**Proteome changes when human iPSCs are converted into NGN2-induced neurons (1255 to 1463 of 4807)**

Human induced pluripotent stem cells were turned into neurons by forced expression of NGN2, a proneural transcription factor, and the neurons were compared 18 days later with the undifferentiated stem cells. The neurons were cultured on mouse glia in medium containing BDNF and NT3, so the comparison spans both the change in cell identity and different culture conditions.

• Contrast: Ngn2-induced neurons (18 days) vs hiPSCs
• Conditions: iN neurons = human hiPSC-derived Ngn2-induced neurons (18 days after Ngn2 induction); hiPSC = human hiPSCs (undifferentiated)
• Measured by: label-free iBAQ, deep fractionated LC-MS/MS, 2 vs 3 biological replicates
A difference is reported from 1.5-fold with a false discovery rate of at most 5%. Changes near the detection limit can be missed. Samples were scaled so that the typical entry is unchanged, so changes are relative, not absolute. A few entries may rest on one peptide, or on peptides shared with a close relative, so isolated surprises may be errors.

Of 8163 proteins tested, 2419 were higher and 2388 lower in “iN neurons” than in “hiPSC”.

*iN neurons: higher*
Phosphatase and actin regulator 1 (PHACTR1) [Q9C0D0]: 11x, 2/2 agree, q=0.001; Protocadherin-8 (PCDH8) [O95206]: 11x, 2/2 agree, q=0.006; Macoilin (MACO1) [Q8N5G2]: 11x, 2/2 agree, q=0.01; Dystrophia myotonica WD repeat-containing protein (DMWD) [Q09019]: 11x, 2/2 agree, q=0.007; Glutaminase kidney isoform, mitochondrial (GLS) [O94925]: 11x, 2/2 agree, q=0.0003; Spondin-1 (SPON1) [Q9HCB6]: 11x, 2/2 agree, q=0.02; Ephrin type-B receptor 2 (EPHB2) [P29323]: 11x, 2/2 agree, q=0.0001; AP-3 complex subunit beta-2 (AP3B2) [Q13367]: 11x, 2/2 agree, q=0.0004; Ephrin-B2 (EFNB2) [P52799]: 11x, 2/2 agree, q=0.0006; Kelch-like protein 22 (KLHL22) [Q53GT1]: 11x, 2/2 agree, q=0.0003; Semaphorin-4F (SEMA4F) [O95754]: 11x, 2/2 agree, q=0.003.
Complement C4-A (C4A) [P0C0L4]: 11x, 2/2 agree, q=0.0005; Claudin domain-containing protein 1 (CLDND1) [Q9NY35]: 11x, 2/2 agree, q=0.005; Complement C1q tumor necrosis factor-related protein 4 (C1QTNF4) [Q9BXJ3]: 11x, 2/2 agree, q=0.0004; Mitochondrial peptide methionine sulfoxide reductase (MSRA) [Q9UJ68]: 11x, 2/2 agree, q=0.0008; Gamma-aminobutyric acid type B receptor subunit 2 (GABBR2) [O75899]: 11x, 2/2 agree, q=0.02; T-cell immunomodulatory protein (ITFG1) [Q8TB96]: 11x, 2/2 agree, q=0.0002; Tectonin beta-propeller repeat-containing protein 2 (TECPR2) [O15040]: 11x, 2/2 agree, q=0.0009; Gamma-glutamyl hydrolase (GGH) [Q92820]: 11x, 2/2 agree, q=0.0007; Lactosylceramide alpha-2,3-sialyltransferase (ST3GAL5) [Q9UNP4]: 11x, 2/2 agree, q=0.006; Tumor necrosis factor receptor superfamily member 16 (NGFR) [P08138]: 11x, 2/2 agree, q=0.006; DNA polymerase subunit gamma-2 (POLG2) [Q9UHN1]: 11x, 2/2 agree, q=0.003.
Regulating synaptic membrane exocytosis protein 2 (RIMS2) [Q9UQ26]: 11x, 2/2 agree, q=0.03; Tau-tubulin kinase 2 (TTBK2) [Q6IQ55]: 10x, 2/2 agree, q=0.001; Ras-related C3 botulinum toxin substrate 3 (RAC3) [P60763]: 10x, 2/2 agree, q=0.0008; Serine dehydratase-like (SDSL) [Q96GA7]: 10x, 2/2 agree, q=0.0002; Myelin transcription factor 1 (MYT1) [Q01538]: 10x, 2/2 agree, q=0.0005; E3 ubiquitin-protein ligase TRIM36 (TRIM36) [Q9NQ86]: 10x, 2/2 agree, q=0.002; Anoctamin-8 (ANO8) [Q9HCE9]: 10x, 2/2 agree, q=0.01; Sodium/hydrogen exchanger 7 (SLC9A7) [Q96T83]: 10x, 2/2 agree, q=0.002; Electrogenic aspartate/glutamate antiporter SLC25A12, mitochondrial (SLC25A12) [O75746]: 10x, 2/2 agree, q=0.003; Glutamate receptor-interacting protein 1 (GRIP1) [Q9Y3R0]: 10x, 2/2 agree, q=0.004; Voltage-dependent R-type calcium channel subunit alpha-1E (CACNA1E) [Q15878]: 10x, 2/2 agree, q=0.02.
Protocadherin gamma-C3 (PCDHGC3) [Q9UN70]: 10x, 2/2 agree, q=0.05; Capping protein, Arp2/3 and myosin-I linker protein 2 (CARMIL2) [Q6F5E8]: 10x, 2/2 agree, q=0.003; Sestrin-1 (SESN1) [Q9Y6P5]: 10x, 2/2 agree, q=0.0008; Leucine-rich repeat transmembrane neuronal protein 2 (LRRTM2) [O43300]: 10x, 2/2 agree, q=0.005; GRB2-associated and regulator of MAPK protein 1 (GAREM1) [Q9H706]: 10x, 2/2 agree, q=0.001; Transmembrane protein 263 (TMEM263) [Q8WUH6]: 10x, 2/2 agree, q=0.003; Transmembrane protein 198 (TMEM198) [Q66K66]: 10x, 2/2 agree, q=0.003; Methionine-R-sulfoxide reductase B2, mitochondrial (MSRB2) [Q9Y3D2]: 10x, 2/2 agree, q=0.0004; UPF0606 protein KIAA1549 (KIAA1549) [Q9HCM3]: 10x, 2/2 agree, q=0.0004; Catalase (CAT) [P04040]: 10x, 2/2 agree, q=0.0002; Protein S100-A6 (S100A6) [P06703]: 10x, 2/2 agree, q=0.006.
Delta-aminolevulinic acid dehydratase (ALAD) [P13716]: 10x, 2/2 agree, q=0.0006; SH3 and PX domain-containing protein 2A (SH3PXD2A) [Q5TCZ1]: 10x, 2/2 agree, q=0.006; Ras-related protein Rab-30 (RAB30) [Q15771]: 10x, 2/2 agree, q=0.001; Triacylglycerol hydrolase DDHD2 (DDHD2) [O94830]: 10x, 2/2 agree, q=0.004; Testis-expressed protein 2 (TEX2) [Q8IWB9]: 10x, 2/2 agree, q=0.005; Tyrosine-protein phosphatase non-receptor type substrate 1 (SIRPA) [P78324]: 10x, 2/2 agree, q=0.01; GTP:AMP phosphotransferase AK3, mitochondrial (AK3) [Q9UIJ7]: 10x, 2/2 agree, q=0.0001; Ankyrin repeat- and BTB/POZ domain-containing protein 3 (ABTB3) [A6QL63]: 10x, 2/2 agree, q=0.02; Solute carrier family 7 member 14 (SLC7A14) [Q8TBB6]: 9.9x, 2/2 agree, q=0.02; Ras-related protein Rab-3C (RAB3C) [Q96E17]: 9.9x, 2/2 agree, q=0.0001; Lon protease homolog 2, peroxisomal (LONP2) [Q86WA8]: 9.9x, 2/2 agree, q=0.0008.
Periostin (POSTN) [Q15063]: 9.9x, 2/2 agree, q=0.04; Peroxisome proliferator-activated receptor delta (PPARD) [Q03181]: 9.9x, 2/2 agree, q=0.0008; H(+)/Cl(-) exchange transporter 3 (CLCN3) [P51790]: 9.9x, 2/2 agree, q=0.001; NADH dehydrogenase [ubiquinone] 1 alpha subcomplex subunit 13 (NDUFA13) [Q9P0J0]: 9.9x, 2/2 agree, q=0.0002; Glucose 1,6-bisphosphate synthase (PGM2L1) [Q6PCE3]: 9.9x, 2/2 agree, q=0.0005; Coiled-coil domain-containing protein 22 (CCDC22) [O60826]: 9.8x, 2/2 agree, q=0.003; Lysosomal cobalamin transporter ABCD4 (ABCD4) [O14678]: 9.8x, 2/2 agree, q=0.004; Adhesion G protein-coupled receptor L3 (ADGRL3) [Q9HAR2]: 9.8x, 2/2 agree, q=0.02; Tubulin beta-3 chain (TUBB3) [Q13509]: 9.8x, 2/2 agree, q=0.0004; Guanine nucleotide exchange factor C9orf72 (C9orf72) [Q96LT7]: 9.8x, 2/2 agree, q=0.03; La-related protein 7 (LARP7) [Q4G0J3]: 9.8x, 2/2 agree, q=0.009.
Phosphatidylinositol 4-phosphate 5-kinase type-1 gamma (PIP5K1C) [O60331]: 9.8x, 2/2 agree, q=0.004; Protein AHNAK2 (AHNAK2) [Q8IVF2]: 9.8x, 2/2 agree, q=0.001; Amyloid-beta A4 precursor protein-binding family A member 2 (APBA2) [Q99767]: 9.8x, 2/2 agree, q=0.003; Frizzled-3 (FZD3) [Q9NPG1]: 9.7x, 2/2 agree, q=0.003; Calcium/calmodulin-dependent protein kinase type II subunit gamma (CAMK2G) [Q13555]: 9.7x, 2/2 agree, q=0.008; Phospholipid-transporting ATPase IB (ATP8A2) [Q9NTI2]: 9.6x, 2/2 agree, q=0.001; ERC protein 2 (ERC2) [O15083]: 9.6x, 2/2 agree, q=0.0008; Synaptotagmin-7 (SYT7) [O43581]: 9.6x, 2/2 agree, q=0.0008; Golgin subfamily A member 7B (GOLGA7B) [Q2TAP0]: 9.6x, 2/2 agree, q=0.003; Arylsulfatase A (ARSA) [P15289]: 9.6x, 2/2 agree, q=0.01; 5'-AMP-activated protein kinase catalytic subunit alpha-2 (PRKAA2) [P54646]: 9.6x, 2/2 agree, q=0.02.
Collagen alpha-1(VI) chain (COL6A1) [P12109]: 9.6x, 2/2 agree, q=0.002; START domain-containing protein 10 (STARD10) [Q9Y365]: 9.6x, 2/2 agree, q=0.0007; Cullin-7 (CUL7) [Q14999]: 9.6x, 2/2 agree, q=0.009; RUS family member 1 (RUSF1) [Q96GQ5]: 9.5x, 2/2 agree, q=0.003; Peptidyl-prolyl cis-trans isomerase FKBP9 (FKBP9) [O95302]: 9.5x, 2/2 agree, q=0.002; Sine oculis-binding protein homolog (SOBP) [A7XYQ1]: 9.5x, 2/2 agree, q=0.001; Neuropilin-1 (NRP1) [O14786]: 9.5x, 2/2 agree, q=0.0005; CD166 antigen (ALCAM) [Q13740]: 9.4x, 2/2 agree, q=0.001; LYR motif-containing protein 2 (LYRM2) [Q9NU23]: 9.4x, 2/2 agree, q=0.004; Pterin-4-alpha-carbinolamine dehydratase 2 (PCBD2) [Q9H0N5]: 9.4x, 2/2 agree, q=0.003; GEM-interacting protein (GMIP) [Q9P107]: 9.4x, 2/2 agree, q=0.0005.
cAMP-dependent protein kinase type II-beta regulatory subunit (PRKAR2B) [P31323]: 9.4x, 2/2 agree, q=0.0002; Cerebellin-1 (CBLN1) [P23435]: 9.3x, 2/2 agree, q=0.01; MAP7 domain-containing protein 1 (MAP7D1) [Q3KQU3]: 9.3x, 2/2 agree, q=0.0002; Sodium/calcium exchanger 1 (SLC8A1) [P32418]: 9.3x, 2/2 agree, q=0.0004; Serpin B8 (SERPINB8) [P50452]: 9.3x, 2/2 agree, q=0.005; FHF complex subunit HOOK-interacting protein 2B (FHIP2B) [Q86V87]: 9.3x, 2/2 agree, q=0.008; Plasma membrane calcium-transporting ATPase 2 (ATP2B2) [Q01814]: 9.3x, 2/2 agree, q=0.0003; 3-phosphoinositide-dependent protein kinase 1 (PDPK1) [O15530]: 9.3x, 2/2 agree, q=0.0004; Cdc42 effector protein 1 (CDC42EP1) [Q00587]: 9.3x, 2/2 agree, q=0.009; Receptor-binding cancer antigen expressed on SiSo cells (EBAG9) [O00559]: 9.3x, 2/2 agree, q=0.001; Serine/threonine-protein phosphatase 2B catalytic subunit beta isoform (PPP3CB) [P16298]: 9.3x, 2/2 agree, q=0.0007.
Arylsulfatase K (ARSK) [Q6UWY0]: 9.2x, 2/2 agree, q=0.003; bMERB domain-containing protein 1 (BMERB1) [Q96MC5]: 9.2x, 2/2 agree, q=0.002; Cytochrome c oxidase subunit 6A1, mitochondrial (COX6A1) [P12074]: 9.2x, 2/2 agree, q=0.002; Cytosolic endo-beta-N-acetylglucosaminidase (ENGASE) [Q8NFI3]: 9.2x, 2/2 agree, q=0.0006; Cytochrome c oxidase subunit 7A2-like, mitochondrial (COX7A2L) [O14548]: 9.2x, 2/2 agree, q=0.0004; Transcription factor E3 (TFE3) [P19532]: 9.2x, 2/2 agree, q=0.004.

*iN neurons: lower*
Protein AATF (AATF) [Q9NY61]: 5.9x, 2/2 agree, q=0.0007; Eukaryotic translation initiation factor 4E-binding protein 1 (EIF4EBP1) [Q13541]: 5.9x, 2/2 agree, q=0.009; Nuclear transport factor 2 (NUTF2) [P61970]: 5.8x, 2/2 agree, q=0.01; Aurora kinase B (AURKB) [Q96GD4]: 5.8x, 2/2 agree, q=0.0004; tRNA (guanine-N(7)-)-methyltransferase non-catalytic subunit WDR4 (WDR4) [P57081]: 5.8x, 2/2 agree, q=0.0009; SHC-transforming protein 3 (SHC3) [Q92529]: 5.8x, 2/2 agree, q=0.001; Tropomyosin beta chain (TPM2) [P07951]: 5.8x, 2/2 agree, q=0.0001; Phosphoserine aminotransferase (PSAT1) [Q9Y617]: 5.8x, 2/2 agree, q=8e-05.
Epithelial splicing regulatory protein 2 (ESRP2) [Q9H6T0]: 5.8x, 2/2 agree, q=0.0006; Histone acetyltransferase type B catalytic subunit (HAT1) [O14929]: 5.8x, 2/2 agree, q=0.0002; Thioredoxin domain-containing protein 17 (TXNDC17) [Q9BRA2]: 5.8x, 2/2 agree, q=0.0002; DNA replication licensing factor MCM4 (MCM4) [P33991]: 5.8x, 2/2 agree, q=0.0003; UPF0690 protein C1orf52 (C1orf52) [Q8N6N3]: 5.8x, 2/2 agree, q=0.009; Mitochondrial import receptor subunit TOM34 (TOMM34) [Q15785]: 5.8x, 2/2 agree, q=0.001; Lymphoid-specific helicase (HELLS) [Q9NRZ9]: 5.8x, 2/2 agree, q=0.0001; HAUS augmin-like complex subunit 6 (HAUS6) [Q7Z4H7]: 5.8x, 2/2 agree, q=0.0004.
RecQ-mediated genome instability protein 1 (RMI1) [Q9H9A7]: 5.8x, 2/2 agree, q=0.001; Ras-related protein Rab-34 (RAB34) [Q9BZG1]: 5.8x, 2/2 agree, q=0.0002; Ubiquitin-conjugating enzyme E2 E1 (UBE2E1) [P51965]: 5.8x, 2/2 agree, q=0.003; Acyl-CoA 6-desaturase (FADS2) [O95864]: 5.8x, 2/2 agree, q=0.0001; Coiled-coil domain-containing protein 86 (CCDC86) [Q9H6F5]: 5.8x, 2/2 agree, q=0.0003; Uncharacterized protein CXorf38 (CXorf38) [Q8TB03]: 5.7x, 2/2 agree, q=0.004; Dipeptidyl peptidase 1 (CTSC) [P53634]: 5.7x, 2/2 agree, q=0.0008; WD repeat-containing protein 43 (WDR43) [Q15061]: 5.7x, 2/2 agree, q=0.0003.
Ribulose-phosphate 3-epimerase (RPE) [Q96AT9]: 5.7x, 2/2 agree, q=0.02; Protein CIP2A (CIP2A) [Q8TCG1]: 5.7x, 2/2 agree, q=0.0003; Cyclin-dependent kinase 7 (CDK7) [P50613]: 5.7x, 2/2 agree, q=0.003; Kinesin-like protein KIF15 (KIF15) [Q9NS87]: 5.7x, 2/2 agree, q=0.0003; Replication factor C subunit 2 (RFC2) [P35250]: 5.7x, 2/2 agree, q=0.0001; Selenide, water dikinase 1 (SEPHS1) [P49903]: 5.7x, 2/2 agree, q=0.0001; Zinc finger CCCH-type antiviral protein 1 (ZC3HAV1) [Q7Z2W4]: 5.7x, 2/2 agree, q=0.0001; Insulin-like growth factor-binding protein 2 (IGFBP2) [P18065]: 5.7x, 2/2 agree, q=0.0005.
Zinc finger protein GLI2 (GLI2) [P10070]: 5.7x, 2/2 agree, q=0.002; DNA-directed RNA polymerase I subunit RPA34 (POLR1G) [O15446]: 5.7x, 2/2 agree, q=0.0007; Formylglycine-generating enzyme (SUMF1) [Q8NBK3]: 5.7x, 2/2 agree, q=0.01; Rac GTPase-activating protein 1 (RACGAP1) [Q9H0H5]: 5.7x, 2/2 agree, q=0.002; DNA replication ATP-dependent helicase/nuclease DNA2 (DNA2) [P51530]: 5.7x, 2/2 agree, q=0.0005; Spindle and kinetochore-associated protein 3 (SKA3) [Q8IX90]: 5.7x, 2/2 agree, q=0.0007; Cyclin-dependent kinase 1 (CDK1) [P06493]: 5.6x, 2/2 agree, q=0.0001; Forkhead box protein H1 (FOXH1) [O75593]: 5.6x, 2/2 agree, q=0.01.
Tight junction-associated protein 1 (TJAP1) [Q5JTD0]: 5.6x, 2/2 agree, q=0.001; Something about silencing protein 10 (UTP3) [Q9NQZ2]: 5.6x, 2/2 agree, q=0.001; Stonin-1 (STON1) [Q9Y6Q2]: 5.6x, 2/2 agree, q=0.01; tRNA-splicing endonuclease subunit Sen54 (TSEN54) [Q7Z6J9]: 5.6x, 2/2 agree, q=0.002; WD repeat-containing protein 55 (WDR55) [Q9H6Y2]: 5.6x, 2/2 agree, q=0.003; Rho GTPase-activating protein 12 (ARHGAP12) [Q8IWW6]: 5.6x, 2/2 agree, q=0.0008; Polycomb group RING finger protein 6 (PCGF6) [Q9BYE7]: 5.6x, 2/2 agree, q=0.003; Protein FAM184A (FAM184A) [Q8NB25]: 5.6x, 2/2 agree, q=0.007.
Sodium channel regulatory subunit beta-4 (SCN4B) [Q8IWT1]: 5.6x, 2/2 agree, q=0.006; Nucleolar and spindle-associated protein 1 (NUSAP1) [Q9BXS6]: 5.6x, 2/2 agree, q=0.0009; Integral membrane protein 2B (ITM2B) [Q9Y287]: 5.5x, 2/2 agree, q=0.001; Ubiquitin-associated protein 2 (UBAP2) [Q5T6F2]: 5.5x, 2/2 agree, q=0.0002; Cobalamin trafficking protein CblD (MMADHC) [Q9H3L0]: 5.5x, 2/2 agree, q=0.006; Kinetochore protein Nuf2 (NUF2) [Q9BZD4]: 5.5x, 2/2 agree, q=0.002; PSME3-interacting protein (PSME3IP1) [Q9GZU8]: 5.5x, 2/2 agree, q=0.007; Glutamate-rich WD repeat-containing protein 1 (GRWD1) [Q9BQ67]: 5.5x, 2/2 agree, q=0.0004.
Sortilin-related receptor (SORL1) [Q92673]: 5.5x, 2/2 agree, q=0.0003; E3 ubiquitin-protein ligase HECW1 (HECW1) [Q76N89]: 5.5x, 2/2 agree, q=0.0004; Serine/threonine-protein phosphatase 2A 56 kDa regulatory subunit alpha isoform (PPP2R5A) [Q15172]: 5.5x, 2/2 agree, q=0.001; Developmentally-regulated GTP-binding protein 1 (DRG1) [Q9Y295]: 5.5x, 2/2 agree, q=0.0001; PDZ and LIM domain protein 1 (PDLIM1) [O00151]: 5.5x, 2/2 agree, q=0.0002; Programmed cell death protein 7 (PDCD7) [Q8N8D1]: 5.5x, 2/2 agree, q=0.05; 28S rRNA (uridine-N(3))-methyltransferase (SPOUT1) [Q5T280]: 5.5x, 2/2 agree, q=0.0005; PR domain-containing protein 11 (PRDM11) [Q9NQV5]: 5.4x, 2/2 agree, q=0.006.
DNA polymerase epsilon catalytic subunit A (POLE) [Q07864]: 5.4x, 2/2 agree, q=0.002; Basigin (BSG) [P35613]: 5.4x, 2/2 agree, q=0.0001; DNA polymerase delta subunit 2 (POLD2) [P49005]: 5.4x, 2/2 agree, q=0.0007; Sperm-associated antigen 7 (SPAG7) [O75391]: 5.4x, 2/2 agree, q=0.0004; ETS domain-containing transcription factor ERF (ERF) [P50548]: 5.4x, 2/2 agree, q=0.003; FAS-associated death domain protein (FADD) [Q13158]: 5.4x, 2/2 agree, q=0.001; Ubiquitin-conjugating enzyme E2 G1 (UBE2G1) [P62253]: 5.4x, 2/2 agree, q=0.001; U3 small nucleolar ribonucleoprotein protein IMP3 (IMP3) [Q9NV31]: 5.4x, 2/2 agree, q=0.0008.
Solute carrier family 2, facilitated glucose transporter member 3 (SLC2A3) [P11169]: 5.4x, 2/2 agree, q=0.0002; Leucine zipper protein 1 (LUZP1) [Q86V48]: 5.4x, 2/2 agree, q=0.005; Zinc finger CCHC domain-containing protein 10 (ZCCHC10) [Q8TBK6]: 5.4x, 2/2 agree, q=0.004; Adenosine deaminase (ADA) [P00813]: 5.4x, 2/2 agree, q=0.002; MAP kinase-interacting serine/threonine-protein kinase 1 (MKNK1) [Q9BUB5]: 5.3x, 2/2 agree, q=0.009; High mobility group nucleosome-binding domain-containing protein 5 (HMGN5) [P82970]: 5.3x, 2/2 agree, q=0.001; Mesoderm induction early response protein 1 (MIER1) [Q8N108]: 5.3x, 2/2 agree, q=0.02; Glutathione-specific gamma-glutamylcyclotransferase 2 (CHAC2) [Q8WUX2]: 5.3x, 2/2 agree, q=0.007.
CD9 antigen (CD9) [P21926]: 5.3x, 2/2 agree, q=0.003; Cell growth-regulating nucleolar protein (LYAR) [Q9NX58]: 5.3x, 2/2 agree, q=0.0005; Origin recognition complex subunit 6 (ORC6) [Q9Y5N6]: 5.3x, 2/2 agree, q=0.005; 28S rRNA (cytosine-C(5))-methyltransferase (NSUN5) [Q96P11]: 5.3x, 2/2 agree, q=0.0004; Cytochrome c oxidase assembly protein COX16 homolog, mitochondrial (COX16) [Q9P0S2]: 5.3x, 2/2 agree, q=0.003; Zyxin (ZYX) [Q15942]: 5.3x, 2/2 agree, q=0.0002; Protein Hook homolog 2 (HOOK2) [Q96ED9]: 5.3x, 2/2 agree, q=0.003; Mediator of RNA polymerase II transcription subunit 9 (MED9) [Q9NWA0]: 5.3x, 2/2 agree, q=0.03.
DNA replication licensing factor MCM5 (MCM5) [P33992]: 5.3x, 2/2 agree, q=0.0001; HLA class I histocompatibility antigen, C alpha chain (HLA-C) [P10321]: 5.3x, 2/2 agree, q=0.001; Collagen alpha-1(XIV) chain (COL14A1) [Q05707]: 5.3x, 2/2 agree, q=0.003; Putative heat shock protein HSP 90-alpha A4 (HSP90AA4P) [Q58FG1]: 5.3x, 2/2 agree, q=0.001; Plasma protease C1 inhibitor (SERPING1) [P05155]: 5.3x, 2/2 agree, q=0.03; Kelch-like ECH-associated protein 1 (KEAP1) [Q14145]: 5.3x, 2/2 agree, q=0.0003; Bystin (BYSL) [Q13895]: 5.2x, 2/2 agree, q=0.0006; Zinc finger CCCH domain-containing protein 8 (ZC3H8) [Q8N5P1]: 5.2x, 2/2 agree, q=0.006.
HAUS augmin-like complex subunit 8 (HAUS8) [Q9BT25]: 5.2x, 2/2 agree, q=0.009; Filamin-B (FLNB) [O75369]: 5.2x, 2/2 agree, q=0.0001; Probable RNA-binding protein 19 (RBM19) [Q9Y4C8]: 5.2x, 2/2 agree, q=0.001; Metalloendopeptidase OMA1, mitochondrial (OMA1) [Q96E52]: 5.2x, 2/2 agree, q=0.003; DNA-directed RNA polymerase II subunit RPB7 (POLR2G) [P62487]: 5.2x, 2/2 agree, q=0.001; DNA fragmentation factor subunit alpha (DFFA) [O00273]: 5.2x, 2/2 agree, q=0.0002; Hydroxymethylglutaryl-CoA synthase, cytoplasmic (HMGCS1) [Q01581]: 5.2x, 2/2 agree, q=8e-05; Zinc finger protein 507 (ZNF507) [Q8TCN5]: 5.2x, 2/2 agree, q=0.004.